== ARFGEF2 (Brefeldin A-inhibited guanine nucleotide-exchange protein 2) in Homo sapiens (entries 1 to 223 of 669) ==

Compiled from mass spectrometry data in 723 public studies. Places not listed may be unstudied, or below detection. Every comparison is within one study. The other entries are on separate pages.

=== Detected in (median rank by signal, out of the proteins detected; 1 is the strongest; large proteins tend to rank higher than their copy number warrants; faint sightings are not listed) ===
* JJN-3 cells [#180 of 8400 (1 study)]
* RC-K8 cells [#210 of 7800 (1 study)]
* NCI-H929 cells [#300 of 8500 (1 study)]
* QH cells [#190 of 3500 (1 study)]
* articular chondrocytes [#290 of 7200 (1 study)]
* HMC3 cells [#420 of 8200 (1 study)]
* K029A cells [#460 of 6600 (1 study)]
* LM2 cells [#570 of 7400 (1 study)]
* OCI-Ly1 cells [#660 of 7900 (1 study)]
* HFFF2 cells (Homo sapiens with Human betaherpesvirus 5) [#630 of 6800 (1 study)]
* prefrontal cortex [#720 of 8500 (1 study)]
* BT-20 cells [#820 of 8100 (1 study)]
* iPSC-derived retinal pigment epithelium [#800 of 7600 (1 study)]
* SW1990 cells [#770 of 7000 (1 study)]
* HFFF2 cells [#780 of 6700 (1 study)]
* HCCLM3 cells [#770 of 5800 (1 study)]
* GSC456 glioblastoma stem cells [#880 of 7000 (1 study)]
* interventricular septum [#800 of 5400 (1 study)]
* JeKo-1 cells [#840 of 5500 (1 study)]
* MDA-MB-231-LM2 cells [#870 of 5600 (1 study)]
* pancreatic stellate cells [#760 of 4200 (1 study)]
* SK-MEL-28 cells [#980 of 7000 (2 studies, 710 to 1200)]
* LS1034 cells [#1000 of 7900 (1 study)]
* BT-549 cells [#1000 of 7200 (2 studies)]
* kidney cortex [#940 of 6200 (1 study)]
* Panc 10.05 cells [#930 of 5500 (1 study)]
* colorectal cancer organoids [#1000 of 6300 (2 studies, 920 to 1100)]
* melanoma [#1100 of 7400 (2 studies, 500 to 1700)]
* SNU-423 cells [#1100 of 6600 (1 study)]
* LS180 cells [#1400 of 11000 (1 study)]
* EBC-1 cells [#1100 of 7100 (1 study)]
* OE33 cells [#910 of 4600 (2 studies, 270 to 1600)]
* T2 cells [#930 of 4700 (1 study)]
* urothelial tumoroids [#860 of 3800 (1 study)]
* KBM-7 cells [#1200 of 7500 (1 study)]
* T-REx-293 cells [#1400 of 8900 (1 study)]
* Huh7 cells (Homo sapiens with MERS coronavirus) [#1200 of 6900 (1 study)]
* cervical squamous cell carcinoma cells [#1200 of 6300 (1 study)]
* 1321N1 cells [#1600 of 11000 (1 study)]
* kidney tubulointerstitium [#1300 of 6800 (1 study)]
* skeletal muscle myotubes [#900 of 3300 (1 study)]
* cultured breast cell line [#1300 of 6900 (1 study)]
* Merkel cell carcinoma xenograft tumor (Homo sapiens with Mus musculus) [#1700 of 11000 (1 study)]
* heart left ventricle [#1200 of 5500 (3 studies, 260 to 2300)]
* pancreatic neuroendocrine neoplasm [#1400 of 7000 (1 study)]
* AMO-1 cells [#1200 of 5300 (1 study)]
* iPSC-derived cortical neurons [#1100 of 4600 (1 study)]
* KM12L4a cells [#1300 of 5600 (1 study)]
* SK-BR-3 cells [#1300 of 5600 (3 studies, 420 to 1500)]
* GP2d cells [#1300 of 6200 (1 study)]
* SNU-C5 cells (Homo sapiens with Escherichia coli) [#1600 of 9100 (1 study)]
* C-28/I2 cells [#1100 of 3800 (1 study)]
* liver spheroids [#1400 of 5900 (1 study)]
* prostate cancer organoids [#1500 of 7100 (1 study)]
* UPMM3 cells [#1000 of 3200 (1 study)]
* UPMM2 cells [#990 of 3000 (1 study)]
* HUVEC-CS cells [#1400 of 5900 (1 study)]
* fibroblasts (Homo sapiens with Murine respirovirus) [#1600 of 7300 (1 study)]
* T-ALL cells [#1600 of 7500 (1 study)]
* GAMG cells [#1500 of 7000 (2 studies, 1300 to 1800)]
* WM239A cells [#1600 of 7200 (1 study)]
* sperm [#1200 of 4000 (7 studies, 310 to 2400)]
* LM3 cells [#1400 of 5300 (1 study)]
* A375R cells [#1400 of 5600 (1 study)]
* Huh7 cells (Homo sapiens with SARS coronavirus) [#1500 of 6500 (1 study)]
* Hep3B2.1-7 cells [#1500 of 6600 (1 study)]
* LP-1 cells [#1700 of 8100 (1 study)]
* HepAD38 cells [#1300 of 4400 (1 study)]
* MEL202 R625G-DEG cells [#1700 of 7900 (1 study)]
* HaCaT cells (Homo sapiens with Human alphaherpesvirus 1) [#1500 of 5800 (1 study)]
* pancreatic duct-like organoids [#1400 of 5000 (2 studies, 24 to 2700)]
* BJ fibroblasts [#970 of 2500 (1 study)]
* T47D cells [#1500 of 5700 (4 studies, 640 to 2500)]
* femoral artery [#1200 of 3600 (1 study)]
* esophagus [#1500 of 6000 (1 study)]
* SNU-C5 cells [#1800 of 8000 (1 study)]
* ovarian clear cell carcinoma cells [#1500 of 6100 (1 study)]
* B cells [#1400 of 4900 (2 studies, 790 to 2000)]
* kidney tubular epithelial cells [#1900 of 9200 (1 study)]
* VCaP cells [#1600 of 6300 (2 studies, 1400 to 1800)]
* low-grade serous ovarian cancer cells [#1200 of 3400 (1 study)]
* exocrine pancreas parenchyma [#1600 of 5900 (1 study)]
* patient-derived tumoroids [#1700 of 6600 (1 study)]
* HPAC cells [#1600 of 6100 (1 study)]
* PSN1 cells [#2000 of 8900 (1 study)]
* BT-474 cells [#1700 of 6100 (3 studies, 240 to 2200)]
* D283 Med cells [#2100 of 9600 (1 study)]
* pancreas [#1400 of 4500 (5 studies, 1200 to 3200)]
* Hs 766T cells [#1100 of 2700 (1 study)]
* EA.hy926 cells [#1900 of 7900 (2 studies, 1700 to 2100)]
* SiHa cells (Homo sapiens with Human papillomavirus type 16) [#1300 of 3900 (1 study)]
* valve interstitial cells [#1900 of 7600 (1 study)]
* MCF7 and T47D cells [#1900 of 7400 (1 study)]
* MDA-MB-468 cells [#1700 of 6200 (4 studies, 1100 to 2300)]
* COR-L24 cells [#2000 of 8500 (1 study)]
* testis [#1700 of 5700 (1 study)]
* OPM-2 cells [#2000 of 8100 (1 study)]
* SW620 cells [#1900 of 7200 (2 studies, 1800 to 2000)]
* SW1463 cells [#2100 of 8600 (1 study)]
* A549-hACE2 cells (Homo sapiens with Severe acute respiratory syndrome coronavirus 2) [#1800 of 6700 (1 study)]
* A-498 cells [#1900 of 7400 (1 study)]
* SUM159PT cells [#1700 of 5600 (5 studies, 980 to 3500)]
* intestinal epithelial cell monolayers [#1700 of 5500 (1 study)]
* MNT-1 cells [#1700 of 5800 (2 studies, 1200 to 2200)]
* metastatic pancreatic ductal adenocarcinoma tumor [#1900 of 7000 (1 study)]
* fibroblasts [#1900 of 7000 (2 studies, 1600 to 2200)]
* urothelial tumor cells [#1400 of 3700 (1 study)]
* Ewing sarcoma xenograft tumors (Homo sapiens with Mus musculus) [#1700 of 5600 (1 study)]
* A549 cells (Homo sapiens with Influenza B virus) [#1700 of 5300 (1 study)]
* THP-1 macrophages (Homo sapiens with Vaccinia virus) [#1900 of 7200 (1 study)]
* keratinocytes [#1500 of 4200 (2 studies)]
* A549-hACE2 cells [#1900 of 6700 (1 study)]
* U-87 MG cells [#1600 of 5200 (4 studies, 1100 to 3000)]
* colon [#1500 of 4400 (4 studies, 1100 to 2700)]
* Huh7 cells (Homo sapiens with Severe acute respiratory syndrome coronavirus 2) [#2000 of 7600 (1 study)]
* Caco-2 cells (Homo sapiens with Severe acute respiratory syndrome coronavirus 2) [#1700 of 5100 (4 studies, 480 to 2600)]
* cerebral cortex [#1700 of 5500 (4 studies, 1000 to 2100)]
* hTERT RPE-1 cells [#2100 of 7800 (2 studies, 1900 to 2200)]
* MRC-5 cells [#1800 of 5900 (1 study)]
* SEM cells [#2200 of 8100 (1 study)]
* NALM-6 cells [#2200 of 8100 (1 study)]
* T24 cells [#2100 of 7700 (2 studies, 1500 to 2700)]
* enteroids [#1900 of 6300 (1 study)]
* iPSC-derived neuronal cells [#2100 of 7600 (1 study)]
* cultured cancer cells [#2200 of 8300 (1 study)]
* MRC-5 cells (Homo sapiens with Simian adenovirus Y25 with Severe acute respiratory syndrome coronavirus 2) [#1900 of 5900 (1 study)]
* giant cell tumor of bone cells [#2000 of 7000 (1 study)]
* NCI-H1568 cells [#2100 of 7200 (1 study)]
* osteosarcoma cells [#2100 of 7100 (1 study)]
* organotypic epidermis [#2000 of 6700 (1 study)]
* pancreatic tumor [#2200 of 8200 (2 studies, 2100 to 2300)]
* iPSC-derived neural cells [#2200 of 8300 (1 study)]
* MCF7 cells [#2000 of 6500 (16 studies, middle half 1100 to 3200)]
* LX-2 cells [#2100 of 7300 (2 studies, 1800 to 2400)]
* lung [#2000 of 6700 (4 studies, 1800 to 2600)]
* occipital cortex [#1500 of 3800 (1 study)]
* MCF7-TR cells [#1400 of 3100 (1 study)]
* A549 cells (Homo sapiens with Simian adenovirus Y25 with Severe acute respiratory syndrome coronavirus 2) [#2000 of 6400 (1 study)]
* WaGa cells (Homo sapiens with Merkel cell polyomavirus) [#1600 of 4200 (1 study)]
* mesangial cells [#2100 of 6800 (1 study)]
* HaCaT cells [#2300 of 8400 (3 studies, 1600 to 3500)]
* osteoblasts [#2100 of 7100 (1 study)]
* Calu-3 cells (Homo sapiens with Severe acute respiratory syndrome coronavirus 2) [#2200 of 7400 (4 studies, 1300 to 2900)]
* pleura [#1900 of 5500 (1 study)]
* AsPC-1 cells [#1600 of 4000 (3 studies, 930 to 1600)]
* anterior lens capsule [#1900 of 5500 (1 study)]
* entorhinal cortex [#1800 of 4800 (1 study)]
* melanoma tumor [#1300 of 2700 (1 study)]
* A673 cells [#2000 of 5900 (2 studies, 610 to 3400)]
* retinal pigment epithelium [#2200 of 7100 (1 study)]
* OECM-1 cells [#2100 of 6700 (1 study)]
* Capan-2 cells [#1800 of 4900 (1 study)]
* Caco-2 cells [#1800 of 4900 (6 studies, 810 to 2500)]
* HFFF-TERT fibroblasts [#2200 of 6900 (2 studies, 1600 to 2800)]
* bone marrow mesenchymal progenitor cells [#1500 of 3500 (1 study)]
* MDA-MB-231 cells [#1900 of 5100 (25 studies, middle half 1200 to 2600)]
* hippocampus [#1800 of 4700 (2 studies, 1700 to 1900)]
* HMy2.C1R cells [#2300 of 7700 (1 study)]
* SK-OV-3 cells [#1900 of 4800 (1 study)]
* substantia nigra [#1900 of 5000 (2 studies, 1200 to 2600)]
* HPAF-II cells [#1600 of 3800 (2 studies, 1600 to 1700)]
* SaOS-2 cells [#2200 of 7000 (1 study)]
* blood platelets [#1600 of 3700 (2 studies, 1200 to 2100)]
* MM.1S cells [#2000 of 5600 (8 studies, middle half 1500 to 3100)]
* pancreatic islets [#1800 of 4700 (3 studies, 1800 to 2700)]
* Ewing sarcoma cells [#2300 of 7300 (1 study)]
* TT cells [#2400 of 8100 (1 study)]
* exocrine pancreas [#2100 of 5800 (2 studies, 2000 to 2200)]
* NB1 cells [#2500 of 8300 (2 studies, 1300 to 3700)]
* hippocampal graft (Homo sapiens with Mus musculus) [#2400 of 7600 (1 study)]
* ARPE-19 cells [#2500 of 8300 (1 study)]
* perirhinal cortex [#1900 of 4900 (1 study)]
* U2OS cells [#2200 of 6500 (14 studies, middle half 2100 to 3200)]
* pancreatic tumor epithelium [#1500 of 3200 (1 study)]
* SU.86.86 cells [#2400 of 7900 (1 study)]
* HFFF-TERT fibroblasts (Homo sapiens with Vaccinia virus) [#2300 of 6900 (2 studies, 1600 to 3000)]
* hepatic progenitor cells [#1600 of 3400 (1 study)]
* BLM cells [#2400 of 7700 (1 study)]
* 451Lu cells [#1700 of 4000 (1 study)]
* ovarian tumor [#2400 of 7300 (3 studies, 990 to 2500)]
* bone marrow plasma cells [#2000 of 4900 (2 studies, 1300 to 2600)]
* bone marrow mesenchymal stem cells [#2300 of 7100 (1 study)]
* fibroblasts (Homo sapiens with human cytomegalovirus) [#2300 of 6600 (1 study)]
* A549 cells (Homo sapiens with Influenza A virus) [#2300 of 7100 (4 studies, 1700 to 2900)]
* AC16 cells [#2300 of 6500 (2 studies, 2100 to 2400)]
* temporal cortex [#2000 of 4800 (2 studies, 1800 to 2100)]
* iPSC-derived microglia [#2300 of 6700 (2 studies, 1000 to 3600)]
* placenta barrier model [#2400 of 7000 (1 study)]
* meibomian gland carcinoma cells [#1800 of 3800 (1 study)]
* induced neurons [#2500 of 7600 (3 studies, 1600 to 3100)]
* pancreatic cancer cells [#2400 of 7000 (2 studies, 1900 to 3000)]
* SKOV3-IP1 cells [#2300 of 6300 (1 study)]
* triple-negative breast cancer cells [#1400 of 2300 (1 study)]
* 293T cells [#2500 of 7600 (1 study)]
* 293T cells (Homo sapiens with Severe acute respiratory syndrome coronavirus 2) [#2500 of 7600 (1 study)]
* OVCAR-8 cells [#2300 of 6300 (2 studies, 1900 to 2700)]
* hCMEC/D3 cells [#2100 of 5500 (2 studies, 1200 to 3100)]
* 1BR3-hTERT cells [#2500 of 7400 (1 study)]
* adrenal gland [#2300 of 6300 (3 studies, 2300 to 2500)]
* OV81.2 cells [#2500 of 7200 (1 study)]
* midbrain organoids [#2300 of 6300 (1 study)]
* mature monocyte-derived dendritic cells [#1800 of 3800 (1 study)]
* HepG2 cells [#2300 of 6000 (20 studies, middle half 1900 to 2800)]
* Huh7 cells [#2500 of 7500 (8 studies, middle half 1800 to 4100)]
* bladder cancer cell lines [#2100 of 4900 (1 study)]
* iPSC-derived cardioids [#2000 of 4600 (1 study)]
* NCI-H2030 cells [#2200 of 5600 (2 studies, 1800 to 2600)]
* hepatocyte-like cells [#1700 of 3300 (1 study)]
* H441 cells [#2600 of 7600 (3 studies, 860 to 3200)]
* macrophages [#1800 of 3600 (2 studies, 1400 to 2200)]
* trophectoderm-like cells [#2800 of 8600 (1 study)]
* skeletal muscle fibers [#1700 of 3200 (1 study)]
* Kasumi-1 cells [#2000 of 4500 (3 studies, 1800 to 3300)]
* dermal microvascular endothelial cells [#2400 of 6700 (2 studies, 1100 to 3800)]
* SIG-M5 cells [#2300 of 5800 (1 study)]
* monocyte-derived macrophages [#2100 of 5000 (4 studies, 1800 to 2200)]
* glioma stem cells [#2800 of 8500 (2 studies, 950 to 4600)]
* A549 cells [#2500 of 6700 (22 studies, middle half 2300 to 3100)]
* brain microvascular endothelial cells [#2100 of 4900 (5 studies, 1700 to 3500)]
* Calu-3 cells [#2600 of 7400 (2 studies, 2300 to 3000)]
* premotor cortex [#1900 of 3700 (1 study)]
* CA1 region of hippocampus [#2200 of 5300 (1 study)]
* tonsil [#2200 of 5000 (1 study)]